**Arabidopsis thaliana Sm-like protein LSM8 (LSM8)**

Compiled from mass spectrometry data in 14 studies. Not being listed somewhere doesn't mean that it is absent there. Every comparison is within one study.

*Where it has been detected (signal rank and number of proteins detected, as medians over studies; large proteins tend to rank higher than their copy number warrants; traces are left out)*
  shoot; #1700 of 6100 (2 studies, 1100 to 2300)
  whole plant; #2600 of 7700 (2 studies, 2500 to 2700)
  root; #2900 of 7600 (3 studies, 1400 to 3700)
  cell suspension culture; #2400 of 4800 (1 study)
  seedling; #2700 of 5600 (6 studies, 1200 to 3500)

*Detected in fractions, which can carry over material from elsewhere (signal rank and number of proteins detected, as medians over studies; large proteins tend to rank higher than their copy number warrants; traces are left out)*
  cell suspension culture, soluble fraction; #1000 of 6000 (1 study)

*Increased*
  gnat7 knockout vs wild type — rosette leaves of 7-week-old Arabidopsis thaliana Col-0 plants grown in short days — 1.7x (n=4)

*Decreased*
  ciaf1-1 mutant vs wild type Col-0 — leaves of mature rosette of Arabidopsis thaliana — 1.6x (n=2)